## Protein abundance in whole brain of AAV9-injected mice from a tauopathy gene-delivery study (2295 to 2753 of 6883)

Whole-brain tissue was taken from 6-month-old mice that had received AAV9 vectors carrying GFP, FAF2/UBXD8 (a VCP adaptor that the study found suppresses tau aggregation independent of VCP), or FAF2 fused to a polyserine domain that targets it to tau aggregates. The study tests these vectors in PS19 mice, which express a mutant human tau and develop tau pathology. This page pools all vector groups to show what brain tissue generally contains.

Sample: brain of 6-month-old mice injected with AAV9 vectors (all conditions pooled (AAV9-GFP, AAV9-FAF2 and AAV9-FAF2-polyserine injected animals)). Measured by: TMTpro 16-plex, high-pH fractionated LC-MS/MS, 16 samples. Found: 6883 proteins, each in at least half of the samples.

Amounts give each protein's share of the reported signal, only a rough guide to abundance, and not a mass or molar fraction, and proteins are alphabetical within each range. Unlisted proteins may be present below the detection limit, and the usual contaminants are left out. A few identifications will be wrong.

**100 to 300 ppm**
* Ankrd29
* Apex1
* Arfgap2
* Epha4
* Farsa
* Folh1
* Ftl1
* Gcc2
* Gcdh
* Hectd3
* Isoc2a
* Myo1c
* Ndufb7
* Neo1
* Pdxdc1
* Phpt1
* Ppif
* Psmd4
* Ptpn9
* Rab8a
* Reps2
* Slc39a10
* Slc4a8
* Taok2
* Tnpo3
* Tpmt
* Tsn
* Wbp11

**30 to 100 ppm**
* Aarsd1
* Abca2
* Abcf1
* Abcg2
* Abhd10
* Acot13
* Acox1
* Acsl4
* Acy1
* Adam10
* Adcy1
* Adgrl1
* Agap1
* Agpat5
* Ak2
* Ak4
* Akap9
* Alad
* Alyref
* Anapc5
* Anxa4
* Apba1
* Apc
* Aplp2
* Aqp4
* Arf6
* Arfip2
* Arglu1
* Arhgap12
* Arhgef11
* Armc10
* Armc6
* Arpin
* Arsb
* As3mt
* Asap2
* Aspscr1
* Atad1
* Atp2c1
* Atp5f1e
* Atp5mk
* Atp6ap2
* Atpaf1
* Atxn2
* AW551984
* Bcap29
* Bcar1
* Bcs1l
* Begain
* Bles03
* Bltp3b
* Brinp1
* Brox
* Btbd17
* C1qb
* Ca14
* Ca4
* Cacna1e
* Cacnb3
* Cadm1
* Calcoco1
* Camk1
* Capza1
* Carmil2
* Cavin1
* Cbr3
* Ccdc22
* Ccz1
* Cd200
* Cd82
* Cdc23
* Cdc42
* Cdc42ep4
* Cdh11
* Cdk14
* Cdkl5
* Cdkn1b
* Cert1
* Cfap418
* Chgb
* Chm
* Chmp7
* Clip3
* Cmtm5
* Cnbp
* Coasy
* Col4a2
* Comt
* Coq5
* Coq6
* Cox7b
* Cpd
* Cpne1
* Cpne2
* Crtac1
* Csad
* Csnk1a1
* Csnk1g3
* Cspg4
* Ctps1
* Cul4a
* Cyld
* Daam2
* Dars2
* Dctn5
* Ddc
* Ddost
* Ddt
* Dgke
* Dgkq
* Dglucy
* Dhrs7
* Diras1
* Dnajb6
* Dnajc3
* Dock10
* Drg1
* Dtd1
* Dtymk
* Ech1
* Echdc1
* Edil3
* Eefsec
* Egfr
* Eif1ax
* Eif2a
* Eif3i
* Elp2
* Endod1
* Entpd2
* Eri3
* Erlin1
* Evl
* Fam114a2
* Fam162a
* Fam171a2
* Fam171b
* Fam234b
* Fam91a1
* Fcsk
* Fis1
* Fkbp3
* Fkbp5
* Flad1
* Fmn2
* Fmr1
* Fnbp1l
* Gaa
* Gclm
* Gde1
* Gfpt1
* Ggct
* Ggps1
* Gmpr2
* Gng5
* Gnpda2
* Golga2
* Golga4
* Golga5
* Gprc5b
* Gpt
* Gpx1
* Grm7
* Gsk3a
* Gstz1
* Gyg1
* Hcn2
* Hdac11
* Hdac2
* Hdac6
* Hdgfl2
* Herc1
* Herc4
* Hmga1
* Hmgcl
* Hnmt
* Hnrnpf
* Hspb1
* Inf2
* Ipo4
* Iqsec3
* Irgq
* Isoc1
* Jakmip1
* Jakmip3
* Katnb1
* Kazn
* Kcnd3
* Kctd8
* Kidins220
* Kifbp
* Kras
* L2hgdh
* Lactb
* Lama1
* Lgi2
* Lin7a
* Lingo1
* Lnpk
* Lrrc8a
* Lrrfip1
* Luc7l3
* Lyrm4
* Map1lc3a
* Map1lc3b
* Map3k4
* Map3k5
* Map4k5
* Mat2b
* Mecr
* Metap1
* Metap2
* Mff
* Micos13
* Mief1
* Mios
* Mlf2
* Mlycd
* Mocs3
* Mpst
* Mras
* Mrpl13
* Mrps15
* Mrps22
* Msra
* Mta2
* Mtco2
* Mtss2
* Myg1
* Mylk
* Naca
* Nap1l5
* Ncald
* Ncbp1
* Ncoa5
* Ndel1
* Ndrg3
* Ndufa5
* Ndufaf1
* Ndufaf4
* Nisch
* Nmt1
* Nop58
* Nploc4
* Nqo2
* Nt5c2
* Nt5c3a
* Nub1
* Nudcd3
* Nudt3
* Nudt9
* Nup153
* Nup155
* Nup98
* Ociad1
* Olfm3
* Optn
* Osbpl8
* Oscp1
* Pafah1b2
* Papss1
* Pcbd2
* Pcbp1
* Pcsk2
* Pde10a
* Pde1a
* Pde4d
* Pdzd8
* Pex19
* Pfdn5
* Pfdn6
* Pfkfb2
* Pgam5
* Pigt
* Pip4k2c
* Pithd1
* Plin3
* Plin4
* Plpp3
* Pnpo
* Ppat
* Ppm1f
* Ppm1g
* Ppp1r12b
* Ppp1r12c
* Ppp1r1b
* Ppt1
* Prex2
* Prickle2
* Prkg1
* Prpf4
* Psd2
* Ptbp2
* Ptges2
* Ptma
* Ptp4a1
* Rab22a
* Rab27b
* Rab31
* Rab33b
* Ranbp6
* Rap1b
* Rap2b
* Raph1
* Rasa1
* Rcn1
* Rftn1
* Rgs6
* Rheb
* Ric8a
* Rimbp2
* Rmdn1
* Rnf14
* Rnf40
* Rp2
* Rpap3
* Rpl21
* Rpl22
* Rpl23
* Rpl36a
* Rprd1b
* Rps28
* Rps6ka5
* Rragc
* Rras2
* Rskr
* Ruvbl1
* Sart1
* Scamp3
* Scn1b
* Scyl1
* Sec23b
* Selenoo
* Sema4d
* Serpina1a/Serpina1c
* Serpinc1
* Serpinh1
* Sez6l
* Sf3a3
* Sh3bgrl2
* Sirt5
* Slc16a1
* Slc1a4
* Slc20a2
* Slc25a27
* Slc30a3
* Slc38a3
* Slc6a5
* Slc6a9
* Smarca2
* Smpd3
* Snrpa1
* Sorl1
* Sort1
* Spast
* Sphkap
* Spire1
* Spock2
* Spred1
* Srp54
* Srsf4
* Srsf5
* Srsf6
* Stag2
* Stim1
* Stk38l
* Stmn2
* Stoml2
* Strip1
* Strn4
* Stt3b
* Stx12
* Sv2c
* Syngr1
* Synm
* Synpr
* Syt17
* Tacc1
* Tamm41
* Tars2
* Tbc1d10a
* Tbc1d15
* Tbk1
* Tcof1
* Tdrkh
* Tenm2
* Tex264
* Th
* Timm50
* Tmed2
* Tmem33
* Tmem35a
* Tnpo2
* Tpm4
* Trappc11
* Trappc14
* Trappc3
* Trip11
* Trpm3
* Tspan7
* Ttc1
* Ttc9
* Txndc5
* U2af1
* Uba5
* Ube4a
* Ublcp1
* Ubtf
* Ubxn1
* Uckl1
* Ufc1
* Umps
* Unc13c
* Uqcr10
* Usp10
* Usp11
* Usp46
* Usp47
* Vamp7
* Vps36
* Vps39
* Wasf3
* Washc4
* Wdr13
* Wdr45
* Wdr82
* Wipf2
* Xpo5
* Yme1l1
* Zmpste24
* Zyx